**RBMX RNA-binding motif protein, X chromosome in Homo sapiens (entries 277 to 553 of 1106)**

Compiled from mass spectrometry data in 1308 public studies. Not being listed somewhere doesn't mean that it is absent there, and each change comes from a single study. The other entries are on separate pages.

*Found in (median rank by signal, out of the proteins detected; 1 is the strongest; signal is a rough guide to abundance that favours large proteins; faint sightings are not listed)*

mammary epithelial and breast cancer cell lines  #300 of 4300 (1 study)
iPSC-derived myoblasts  #350 of 5700 (1 study)
SW48 cells  #270 of 3400 (1 study)
LS174T cells  #270 of 3500 (1 study)
HFF-1 cells  #320 of 4700 (4 studies, 220 to 770)
iPSC-derived podocytes  #270 of 3400 (1 study)
DKFZ-BT40 cells  #350 of 5600 (1 study)
SUIT-2 cells  #230 of 2500 (1 study)
EGI-1 cells  #350 of 5800 (1 study)
HBLAK cells  #230 of 2400 (1 study)
U937 cells  #340 of 5400 (6 studies, 250 to 1100)
renal proximal tubular epithelial cells  #410 of 7500 (1 study)
liver sinusoidal endothelial cells  #390 of 6800 (1 study)
imBMEP-A cells  #280 of 3500 (1 study)
iPS cells  #270 of 3400 (5 studies, 52 to 380)
ML-2 cells  #360 of 5800 (1 study)
iPSC-derived neurons  #360 of 5600 (4 studies, 190 to 490)
Jurkat cells  #360 of 5600 (15 studies, middle half 240 to 490)
LN-18 cells  #230 of 2300 (1 study)
intrahepatic cholangiocarcinoma cell lines  #250 of 2700 (1 study)
Calu-3 cells (Homo sapiens with Severe acute respiratory syndrome coronavirus 2)  #420 of 7400 (4 studies, 310 to 750)
oral squamous cell carcinoma  #330 of 4600 (1 study)
THP-1 macrophages  #340 of 4800 (10 studies, middle half 240 to 470)
MDA-MB-468 cells  #380 of 6200 (4 studies, 160 to 500)
urothelial cells (Homo sapiens with BK polyomavirus)  #420 of 7500 (1 study)
high-grade glioma  #290 of 3500 (2 studies, 150 to 420)
A2780 cells  #420 of 7300 (3 studies, 230 to 520)
SK-MEL-28 cells  #410 of 7000 (2 studies, 180 to 630)
OECM-1 cells  #400 of 6700 (1 study)
kidney tubules  #350 of 5000 (1 study)
urothelial cells  #430 of 7500 (1 study)
DLD-1 cells  #320 of 4200 (8 studies, middle half 300 to 530)
MCF-7 cells  #340 of 4600 (29 studies, middle half 220 to 550)
renal proximal tubular epithelial cells (Homo sapiens with BK polyomavirus)  #430 of 7500 (1 study)
adipose-derived stem cells  #280 of 3100 (1 study)
HFFF-TERT fibroblasts (Homo sapiens with Vaccinia virus)  #420 of 6900 (2 studies, 310 to 530)
iPSC-derived neural cells  #460 of 8300 (1 study)
NCI-H838 cells  #280 of 3100 (1 study)
patient-derived glioblastoma cells  #330 of 4100 (1 study)
U2OS cells  #390 of 5900 (16 studies, middle half 280 to 790)
cortex-derived Silk-Ovarioids  #120 of 580 (1 study)
HFFF-TERT fibroblasts  #430 of 6900 (2 studies, 300 to 560)
pericytes (Homo sapiens with Severe acute respiratory syndrome coronavirus 2)  #420 of 6500 (1 study)
Huh7 cells (Homo sapiens with MERS coronavirus)  #430 of 6900 (1 study)
CD4+ CAR-T cells  #370 of 5100 (1 study)
AsPC-1 cells  #330 of 4000 (3 studies, 260 to 600)
VM-Cub-1 cells  #260 of 2400 (1 study)
H1299 cells  #450 of 7300 (3 studies, 160 to 1800)
WM-266-4 cells  #260 of 2500 (1 study)
pancreatic β-like cell spheroids  #260 of 2400 (1 study)
U-87 MG cells  #380 of 5200 (4 studies, 210 to 460)
cardiac organoids  #380 of 5200 (2 studies, 380 to 390)
SGBS preadipocytes  #270 of 2600 (1 study)
BEAS-2B cells  #380 of 5100 (2 studies, 330 to 440)
patient-derived tumoroids  #440 of 6600 (1 study)
Hs 766T cells  #280 of 2700 (1 study)
OCI cells  #290 of 2900 (1 study)
stem cell-derived cerebral organoids  #400 of 5600 (1 study)
adrenal gland  #430 of 6300 (3 studies, 250 to 850)
LS180 cells  #570 of 11000 (1 study)
head and neck squamous cell carcinoma tumor  #520 of 9200 (1 study)
telencephalic organoids  #420 of 5900 (1 study)
CHLA-266 cells  #290 of 2700 (1 study)
iPSC-derived macrophages  #370 of 4500 (4 studies, 94 to 960)
SW480 and SW620 cells  #330 of 3700 (1 study)
T cells  #340 of 3700 (7 studies, 83 to 1700)
H4 cells  #400 of 5100 (1 study)
WM239A cells  #470 of 7200 (1 study)
jejunal enterocytes  #440 of 6200 (1 study)
CFPAC-1 cells  #270 of 2300 (1 study)
HFF-1 cells (Homo sapiens with Human betaherpesvirus 5)  #400 of 5100 (1 study)
medulloblastoma  #490 of 7700 (2 studies, 97 to 890)
DKFZ-BT66 cells  #430 of 5700 (1 study)
NCI-H1975 cells  #310 of 3000 (1 study)
brain microvascular endothelial cells  #400 of 4900 (5 studies, 330 to 530)
OV81.2 cells  #480 of 7200 (1 study)
epidermal keratinocytes  #310 of 2900 (3 studies, 300 to 690)
pericytes (Homo sapiens with Human immunodeficiency virus 1 with Severe acute respiratory syndrome coronavirus 2)  #460 of 6500 (1 study)
SW1710 cells  #290 of 2500 (1 study)
H1975 cells  #320 of 3000 (1 study)
cardiac microtissue  #330 of 3300 (1 study)
U1 cells (Homo sapiens with Human immunodeficiency virus 1)  #470 of 6400 (1 study)
SK-HEP-1 cells  #350 of 3600 (1 study)
prostate  #290 of 2500 (4 studies, 190 to 440)
U251 cells  #480 of 6600 (2 studies, 170 to 780)
ascending colon  #280 of 2300 (1 study)
NCI-H2030 cells  #410 of 5000 (1 study)
SK-MEL-239 cells  #400 of 4700 (1 study)
GAMG cells  #490 of 7000 (2 studies, 450 to 540)
THP-1 cells (Homo sapiens with Semliki Forest virus)  #420 of 4900 (1 study)
CD8+ T cells  #290 of 2400 (4 studies, 170 to 680)
thyroid gland  #380 of 4000 (3 studies, 280 to 900)
pericytes  #480 of 6500 (1 study)
HPDE cells  #300 of 2500 (1 study)
lung airway cells  #230 of 1500 (1 study)
neural stem cells  #550 of 8400 (2 studies, 180 to 920)
MelJuso cells  #350 of 3400 (1 study)
hTERT RPE-1 cells  #510 of 7100 (3 studies, 470 to 1600)
AGS cells  #440 of 5300 (3 studies, 430 to 560)
inner foreskin  #150 of 580 (1 study)
tonsil  #370 of 3600 (2 studies, 270 to 460)
iPSC-derived neural stem cells (Homo sapiens with Zika virus)  #240 of 1500 (1 study)
outer foreskin  #150 of 600 (1 study)
QH cells  #360 of 3500 (1 study)
medulla-derived Silk-Ovarioids  #150 of 580 (1 study)
neuroblastoma cells  #300 of 2300 (2 studies, 140 to 450)
NCI-H23 cells  #450 of 5400 (2 studies, 290 to 620)
SCC13 cells  #410 of 4400 (1 study)
alveolar type 2 epithelial cells  #320 of 2600 (1 study)
PC-3 cells  #450 of 5200 (9 studies, middle half 330 to 960)
iPSC-derived neural stem cells (Homo sapiens with Dengue virus)  #240 of 1500 (1 study)
Kasumi-1 cells  #420 of 4500 (3 studies, 230 to 1400)
bile duct  #330 of 2800 (2 studies, 180 to 480)
SeAx cells  #370 of 3500 (1 study)
MCF10A cells  #470 of 5600 (9 studies, middle half 290 to 600)
astrocytes  #400 of 4000 (3 studies, 350 to 680)
transplanted colon organoids  #430 of 4700 (1 study)
HCC38 cells  #200 of 960 (1 study)
HaCaT cells  #360 of 3200 (8 studies, middle half 280 to 460)
PL45 cells  #320 of 2500 (1 study)
A549-ACE2 cells (Homo sapiens with Severe acute respiratory syndrome-related coronavirus)  #480 of 5700 (1 study)
OVCAR-8 cells  #410 of 4100 (2 studies, 210 to 610)
epithelium overlying fibroblastic foci  #320 of 2500 (1 study)
pancreatic ductal adenocarcinoma cells  #240 of 1400 (1 study)
AC16 cells  #520 of 6500 (2 studies, 240 to 800)
UMRC-2 cells  #320 of 2400 (1 study)
JHOC-5 cells  #540 of 6900 (2 studies, 260 to 810)
glioblastoma tumor  #360 of 3100 (1 study)
pancreatic tumor  #590 of 8200 (2 studies, 470 to 710)
lung adenocarcinoma  #450 of 4800 (2 studies, 320 to 590)
iPSC-derived neural stem cells  #250 of 1500 (1 study)
Caki-1 cells  #310 of 2200 (1 study)
iPSC-derived astrocytes  #540 of 6800 (3 studies, 170 to 1600)
prostate tumor xenograft  #260 of 1500 (1 study)
786-O cells  #220 of 1100 (2 studies, 160 to 290)
DAOY cells  #520 of 5900 (2 studies, 460 to 580)
EBC-1 cells  #480 of 5000 (2 studies, 190 to 760)
colorectal cancer organoids  #460 of 4600 (4 studies, 240 to 1500)
lymph node  #300 of 2000 (1 study)
hippocampal graft (Homo sapiens with Mus musculus)  #600 of 7600 (1 study)
OMM2.3 cells  #400 of 3300 (1 study)
BT-474 cells  #530 of 5800 (4 studies, 280 to 800)
iPSC-derived microglia  #560 of 6500 (3 studies, 430 to 2100)
OMM2.5 cells  #400 of 3400 (1 study)
proximal colon  #280 of 1600 (1 study)
memory T cells  #520 of 5500 (1 study)
articular chondrocytes  #600 of 7200 (1 study)
lentoid bodies  #660 of 8700 (1 study)
breast  #460 of 4200 (4 studies, 140 to 920)
ABC-1 cells  #410 of 3300 (1 study)
C-33 A cells  #260 of 1400 (1 study)
RPE1 cells  #390 of 3000 (6 studies, 140 to 610)
sonicate fluid  #370 of 2700 (1 study)
oral squamous cell carcinoma tissue  #290 of 1700 (1 study)
mesenchymal stem cells  #560 of 6300 (3 studies, 350 to 590)
SUM159PT cells  #530 of 5600 (5 studies, 86 to 1700)
CD4+CCR6+ T cells  #500 of 5000 (1 study)
distal colon  #280 of 1600 (1 study)
jejunal mucosa  #580 of 6400 (1 study)
myotubes  #500 of 4800 (1 study)
jejunal enteroids  #600 of 6700 (1 study)
1321N1 cells  #760 of 11000 (1 study)
IGROV1 cells  #530 of 5200 (1 study)
C3A cells  #430 of 3400 (1 study)
pancreas  #500 of 4500 (5 studies, 170 to 2000)
ovary  #440 of 3600 (2 studies, 240 to 650)
LNCaP cells  #470 of 4000 (7 studies, 220 to 1200)
lymphoma cell lines  #710 of 9100 (1 study)
JSQ-3 cells  #420 of 3300 (1 study)
KM12L4a cells  #560 of 5600 (1 study)
colon  #490 of 4400 (6 studies, 400 to 670)
skin fibroblasts  #480 of 4100 (5 studies, 370 to 820)
kidney cortex  #420 of 3100 (3 studies, 350 to 1400)
HFFF-TERT fibroblasts (Homo sapiens with Human betaherpesvirus 5)  #630 of 7000 (2 studies, 600 to 650)
bone marrow leukemic blasts  #350 of 2200 (1 study)
MRC-5 cells (Homo sapiens with Simian adenovirus Y25 with Severe acute respiratory syndrome coronavirus 2)  #580 of 5900 (1 study)
iPSC-derived cardiomyocytes  #510 of 4600 (8 studies, middle half 300 to 650)
SCC61 cells  #440 of 3300 (1 study)
Caco-2 cells (Homo sapiens with Severe acute respiratory syndrome coronavirus 2)  #540 of 5100 (4 studies, 230 to 2300)
kidney tubulointerstitium  #630 of 6800 (1 study)
anterior lens capsule  #560 of 5500 (1 study)
T47D cells  #500 of 4300 (8 studies, middle half 310 to 650)
ES-2 cells  #530 of 4800 (1 study)
451Lu cells  #480 of 4000 (1 study)
hepatic stellate cells  #620 of 6400 (1 study)
uterine fluid  #380 of 2400 (1 study)
cholangiocytes  #670 of 7500 (1 study)
A549 cells (Homo sapiens with Simian adenovirus Y25 with Severe acute respiratory syndrome coronavirus 2)  #620 of 6400 (1 study)
urothelial tumor cells  #480 of 3700 (1 study)
coronary artery smooth muscle cells  #470 of 3600 (2 studies, 340 to 600)
MSTO-211H spheroids  #150 of 360 (1 study)
breast lobules  #240 of 900 (1 study)
SiHa cells (Homo sapiens with Human papillomavirus type 16)  #490 of 3900 (1 study)
podocytes  #420 of 2900 (1 study)
iPSC-derived retinal pigment epithelium  #680 of 7600 (1 study)
glioma stem cells  #570 of 5300 (2 studies, 200 to 950)
placental villi  #450 of 3200 (1 study)
myoblasts (Homo sapiens with Zika virus)  #450 of 3300 (1 study)
Huh7 cells (Homo sapiens with SARS coronavirus)  #640 of 6500 (1 study)
neuroepithelial stem cells  #450 of 3200 (1 study)
amniotic fluid cells  #420 of 2700 (1 study)
HUVEC  #600 of 5400 (4 studies, 290 to 880)
N/TERT keratinocytes  #550 of 4700 (1 study)
kidney  #440 of 3000 (5 studies, 260 to 1100)
HCCLM3 cells  #620 of 5800 (1 study)
urothelial tumoroids  #510 of 3800 (1 study)
KGN cells  #520 of 4100 (3 studies, 500 to 670)
myoblasts  #480 of 3400 (1 study)
circulating osteoprogenitor cells  #440 of 2900 (1 study)
Huh1 cells  #630 of 5900 (2 studies, 540 to 730)
foreskin fibroblasts  #450 of 3000 (3 studies, 320 to 490)
lung  #440 of 2900 (10 studies, middle half 380 to 520)
MKL-1 cells (Homo sapiens with Merkel cell polyomavirus)  #520 of 3900 (1 study)
placenta  #370 of 2000 (2 studies, 320 to 420)
cancer cell lines  #690 of 6900 (2 studies, 370 to 1000)
colon goblet cells  #690 of 6800 (1 study)
BT12 cells  #410 of 2400 (1 study)
skin-derived mast cells  #540 of 4100 (1 study)
liver microtissues  #310 of 1300 (1 study)
bone marrow mesenchymal progenitor cells  #500 of 3500 (1 study)
BxPC-3 cells  #490 of 3300 (3 studies, 220 to 540)
nasal mucosa  #420 of 2400 (2 studies, 290 to 550)
craniopharyngioma  #510 of 3600 (1 study)
HBEC3-KT cells  #580 of 4600 (1 study)
terminal ileum  #340 of 1500 (1 study)
colorectal tumor  #550 of 4000 (5 studies, 210 to 1600)
MDA-MB-415 cells  #550 of 4000 (1 study)
OKF6/TERT1 cells  #560 of 4100 (1 study)
keratinocytes  #550 of 4000 (4 studies, 290 to 1700)
RT-112 cells  #440 of 2600 (2 studies, 320 to 570)
articular cartilage  #550 of 3800 (2 studies, 260 to 850)
WI-38 cells  #450 of 2500 (1 study)
exocrine pancreas  #680 of 5800 (2 studies, 600 to 770)
MRC-5 cells  #690 of 5900 (1 study)
endothelial cells  #460 of 2700 (2 studies, 360 to 570)
esophagus  #610 of 4600 (4 studies, 260 to 910)
thyroid  #400 of 1900 (3 studies, 110 to 1500)
HFFF2 cells  #740 of 6700 (1 study)
mural thrombus  #380 of 1700 (1 study)
HFFF2 cells (Homo sapiens with Human betaherpesvirus 5)  #750 of 6800 (1 study)
enteroids  #730 of 6300 (1 study)
SQ20B cells  #520 of 3200 (1 study)
pancreatic cancer cell lines  #550 of 3500 (1 study)
blood neutrophils  #570 of 3800 (7 studies, 220 to 1900)
trigeminal ganglion  #440 of 2300 (1 study)
SiHa cells  #360 of 1400 (1 study)
MDA-MB-231-LM2 cells  #700 of 5600 (1 study)
SK-BR-3 cells  #710 of 5600 (3 studies, 200 to 890)
LM2 cells  #820 of 7400 (1 study)
MEL202 R625G-DEG cells  #840 of 7900 (1 study)
cartilage chondrocytes  #530 of 3100 (1 study)
fibroblasts (Homo sapiens with Murine respirovirus)  #810 of 7300 (1 study)
NIH:OVCAR-3 cells  #670 of 4900 (1 study)
NCM460 cells  #350 of 1300 (1 study)
sensorimotor cortex  #540 of 3200 (1 study)
placental villi (Homo sapiens with Zika virus)  #550 of 3200 (1 study)
ACH-3P cells  #500 of 2600 (1 study)
skin mast cells  #530 of 2900 (1 study)
cancer-associated fibroblasts  #800 of 6700 (2 studies, 410 to 1200)
BT-20 cells  #760 of 6000 (2 studies, 190 to 1300)
adipose tissue mast cells  #530 of 3000 (1 study)
synovial fibroblasts  #630 of 4100 (2 studies, 160 to 1100)
middle temporal gyrus  #560 of 3200 (1 study)
monocyte-derived macrophages  #650 of 4300 (9 studies, middle half 580 to 860)
limbal epithelial stem cells  #640 of 4100 (1 study)
A431 cells  #660 of 4400 (3 studies, 150 to 1000)
organotypic epidermis  #820 of 6700 (1 study)
microglia  #860 of 7200 (1 study)
Hs 578T cells  #760 of 5600 (2 studies, 740 to 780)
skin  #590 of 3400 (10 studies, middle half 440 to 690)
liver spheroids  #610 of 3600 (2 studies, 480 to 750)
gastric tumor tissue immune cells  #410 of 1600 (1 study)
urinary bladder  #560 of 3100 (2 studies, 130 to 990)
HL-60 cells  #630 of 3900 (4 studies, 440 to 1200)
OVSAHO cells  #720 of 5000 (1 study)
MO3.13 cells  #510 of 2400 (2 studies, 200 to 820)
osteosarcoma cells  #870 of 7100 (1 study)